## Mus musculus Kallikrein 1-related peptidase b1 (Klk1b1) [P00755]

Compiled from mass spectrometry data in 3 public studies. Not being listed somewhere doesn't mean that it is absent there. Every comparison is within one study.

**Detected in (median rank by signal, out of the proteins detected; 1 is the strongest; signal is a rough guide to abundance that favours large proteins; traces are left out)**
submandibular gland  rank 21 of 3600 (1 study)
saliva  rank 280 of 2700 (1 study)
stomach  rank 2600 of 7700 (1 study)